**PS 32:1**

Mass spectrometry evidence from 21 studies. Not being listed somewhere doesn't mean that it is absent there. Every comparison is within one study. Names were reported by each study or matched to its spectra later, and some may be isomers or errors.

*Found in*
  Huh-7 Lok cells (Homo sapiens) [2 studies]
  kidney (Mus musculus) [2 studies]
  liver (Mus musculus) [2 studies]
  eggs (Aedes albopictus) [1 study]
  head (Drosophila melanogaster) [1 study]
  HEK293 cells (Homo sapiens) [1 study]
  blood plasma (Homo sapiens) [1 study]
  white adipose tissue (Homo sapiens) [1 study]
  Huh7 cells (Homo sapiens) [1 study]
  GSC 8-11 cells (Homo sapiens) [1 study]
  BT-549 cells (Homo sapiens) [1 study]
  esophagus (Homo sapiens) [1 study]
  hepatocytes (Homo sapiens) [1 study]
  glioblastoma stem cells (Homo sapiens) [1 study]
  eye (Mus musculus) [1 study]
  testis (Mus musculus) [1 study]
  blood plasma (Mus musculus) [1 study]
  retina (Mus musculus) [1 study]
  sciatic nerve (Mus musculus) [1 study]
  epididymal adipose tissue (Mus musculus) [1 study]
  skeletal muscle (Mus musculus) [1 study]
  entorhinal cortex (Mus musculus) [1 study]
  primary visual cortex (Mus musculus) [1 study]
  cortical neurons (Mus musculus) [1 study]
  brain (Mus musculus) [1 study]
  spinal cord (Mus musculus) [1 study]

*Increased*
  brain of Plp1-iCKO-Myrf mice; Cre-positive (Myrf loss) vs Cre-negative, 6 weeks after tamoxifen: 11-fold (n=3)
  brain of Plp1-iCKO-Myrf mice; Cre-positive (Myrf loss) vs Cre-negative, 12 weeks after tamoxifen: 7.6-fold (n=5)
  thioglycollate-elicited peritoneal macrophages of male mice; high cholesterol/high fat diet vs normal diet, both wild type: 2.3-fold (n=9)
  thioglycollate-elicited peritoneal macrophages of male mice; high cholesterol/high fat diet vs normal diet, both Ldlr knockout: 2-fold (n=9)
  femoral muscle of male C57BL/6J mice; aged (112 weeks) vs young (8 weeks): 6.8-fold (n=5)
  spinal cord of Plp1-iCKO-Myrf mice; Cre-positive (Myrf loss) vs Cre-negative, 12 weeks after tamoxifen: 35-fold (n=5)

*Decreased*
  esophageal biopsy tissue from patients; esophageal adenocarcinoma vs healthy normal esophagus: 34-fold (n=10)
  human RKI1 patient-derived glioblastoma stem cells; CMPD1 (25 µM, 14 days) persister cells vs untreated parent cells: 23-fold (n=3)